# RPL5 – Large ribosomal subunit protein uL18, Gallus gallus [P22451]

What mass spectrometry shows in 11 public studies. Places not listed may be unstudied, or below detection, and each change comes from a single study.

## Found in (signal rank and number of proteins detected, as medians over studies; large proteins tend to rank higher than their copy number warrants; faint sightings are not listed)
bursa of Fabricius (Gallus gallus with Reticuloendotheliosis virus) | no. 41 of 5600 (1 study)
DT40 cells | no. 150 of 5100 (2 studies, 130 to 180)
midbrain | no. 190 of 5800 (1 study)
DF-1 cells (Gallus gallus with Infectious bursal disease virus) | no. 170 of 2900 (1 study)
DF-1 cells | no. 170 of 2800 (1 study)
egg tooth | no. 130 of 1400 (1 study)
upper beak epithelium | no. 140 of 1500 (1 study)
embryonic fibroblasts | no. 200 of 2300 (1 study)
skeletal muscle | no. 220 of 1000 (1 study)
liver | no. 400 of 3300 (2 studies, 260 to 540)
brain | no. 560 of 6300 (1 study)
breast muscle | no. 400 of 1300 (1 study)

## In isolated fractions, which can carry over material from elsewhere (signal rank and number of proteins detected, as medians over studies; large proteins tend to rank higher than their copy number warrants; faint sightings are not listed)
DT40 cells, chromatin | no. 320 of 4200 (1 study)

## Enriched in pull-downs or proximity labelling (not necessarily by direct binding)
anti-GFP pull-down of PCM1-GFP vs IgG control pull-down, in STIL knockout cells — pull-downs of centriolar satellites from sucrose gradient fractions of chicken STIL knockout DT40 cells expressing PCM1-GFP — 6.2x (n=4)